**FAM83A – Protein FAM83A, Homo sapiens [Q86UY5]**

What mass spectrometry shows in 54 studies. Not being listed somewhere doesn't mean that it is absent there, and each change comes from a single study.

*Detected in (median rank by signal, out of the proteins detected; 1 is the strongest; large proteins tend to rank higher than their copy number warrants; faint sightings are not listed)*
epidermis [rank 570 of 1900 (1 study)]
skin organoid epidermis [rank 1400 of 7100 (1 study)]
metastatic pancreatic ductal adenocarcinoma tumor [rank 1400 of 7000 (1 study)]
organotypic epidermis [rank 2000 of 6700 (1 study)]
bronchial epithelial cells (Homo sapiens with Severe acute respiratory syndrome coronavirus 2) [rank 2200 of 5400 (1 study)]
MCF10A cells [rank 2700 of 6800 (6 studies, 1500 to 5000)]
bronchial epithelial cells (Homo sapiens with Severe acute respiratory syndrome-related coronavirus) [rank 2400 of 5400 (1 study)]
keratinocytes [rank 2100 of 4100 (4 studies, 1900 to 3300)]
bronchial epithelial cells [rank 2300 of 4600 (2 studies, 1900 to 2600)]
H460 cells [rank 2800 of 6500 (1 study)]
K562 cells [rank 3200 of 6900 (16 studies, middle half 2600 to 4100)]
cultured breast cell line [rank 3700 of 6900 (1 study)]
DU145 cells [rank 3600 of 6200 (2 studies, 3100 to 4000)]
H441 cells [rank 4000 of 7700 (2 studies, 3600 to 4500)]
head and neck squamous cell carcinoma tumor [rank 4500 of 9200 (1 study)]
NCI-H1568 cells [rank 4100 of 7200 (1 study)]
esophagus [rank 4100 of 6000 (1 study)]
N/TERT-1 keratinocytes [rank 4600 of 6900 (1 study)]
urothelial cells (Homo sapiens with BK polyomavirus) [rank 4900 of 7500 (1 study)]
urothelial cells [rank 5000 of 7500 (1 study)]

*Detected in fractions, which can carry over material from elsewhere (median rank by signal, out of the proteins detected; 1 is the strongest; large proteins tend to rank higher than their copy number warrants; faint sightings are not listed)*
keratinocytes, integrin adhesion complexes [rank 410 of 1500 (1 study)]

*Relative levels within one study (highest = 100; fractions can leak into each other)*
upper aerodigestive tract cancer cell lines 100, esophagus cancer cell lines 27, stomach cancer cell lines 16
HCC1187 cells 100, HCC1937 cells 99, HCC70 cells 82, HCC1569 cells 30, down to LCC2 cells 17
K562 cells 100, A431 cells 9, NCI-H1975 cells 6

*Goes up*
human K562 cells with SNORD127 gene inactivated | PMA vs untreated, in SNORD127-inactivated cells | 1.6-fold (n=3)
human imatinib-resistant ImR K562 cells transduced with shRNA | LIN28A shRNA knockdown vs scrambled shRNA | 2.6-fold (n=3)
human K562 cells stably transduced with a lentiviral vector | LIN28A overexpression vs empty vector | 1.4-fold (n=3)
human MCF10A cells | TGF-β1 (10 days) vs untreated | 1.7-fold (n=2)
human PaTu-8902 pancreatic cancer cells | 5 uM brequinar (24 h) vs DMSO | 1.6-fold (n=3)
human PaTu-8902 pancreatic cancer cells | 500 nM brequinar (7 days) vs DMSO | 2-fold (n=3)
human PaTu-8902 pancreatic cancer cells | 5 uM brequinar (7 days) vs DMSO | 5.1-fold (n=3)

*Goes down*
human 22Rv1 prostate cancer cells vs human RWPE-1 benign prostate epithelial cells | 22Rv1 prostate cancer cells vs benign RWPE-1 cells, both in MEM | quantified only in RWPE-1 MEM (n=3)
human A431 epidermoid carcinoma cells | gefitinib (24 h) vs untreated, both with control siRNA | 1.5-fold (n=3)
human A431 epidermoid carcinoma cells | gefitinib (48 h) vs untreated, both with control siRNA | 1.6-fold (n=3)
human K562 chronic myeloid leukemia cells and their imatinib-resistant derivative ImR | imatinib-resistant ImR vs parental K562, both drug-free | 1.7-fold (n=4)
human LNCaP prostate cancer cells vs human RWPE-1 benign prostate epithelial cells | LNCaP prostate cancer cells vs benign RWPE-1 cells, both in MEM | quantified only in RWPE-1 MEM (n=3)
early-stage non-small cell lung cancer tumours | large cell neuroendocrine carcinoma vs adenocarcinoma | 2.1-fold (n=10)
human NCI-H1944 lung adenocarcinoma cells | IFN-γ (24 h) vs no IFN-γ, both with negative control siRNA | 2-fold (n=3)
human NCI-H1944 lung adenocarcinoma cells | IFN-γ (48 h) vs no IFN-γ, both with negative control siRNA | 1.5-fold (n=3)
human NCI-H1944 lung adenocarcinoma cells | IFN-γ (24 h) vs no IFN-γ, both with PTP4A1 siRNA | 2.2-fold (n=3)
human NCI-H1944 lung adenocarcinoma cells | IFN-γ (48 h) vs no IFN-γ, both with PTP4A1 siRNA | 1.6-fold (n=3)
human PC3 prostate cancer cells vs human RWPE-1 benign prostate epithelial cells | PC3 prostate cancer cells vs benign RWPE-1 cells, both in MEM | quantified only in RWPE-1 MEM (n=3)

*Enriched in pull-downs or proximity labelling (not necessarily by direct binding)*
streptavidin pull-downs with biotinylated monobodies from human K562 cell lysate | AS25 monobody pull-down vs HA4 Y87A control monobody pull-down | 2.7-fold (n=3)

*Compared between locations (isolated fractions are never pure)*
Homo sapiens | cultured fibroblasts vs cultured keratinocytes | quantified only in keratinocytes (n=5)

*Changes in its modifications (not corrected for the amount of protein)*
S342 phosphorylation (Q86UY5): human NCI-H358 lung cancer cells | MRTX1257 (24 h) vs DMSO | 2-fold lower (n=4)
S342 phosphorylation (Q86UY5): human SW837 colorectal cancer cells | MRTX1257 (72 h) vs DMSO | 3.4-fold higher (n=4)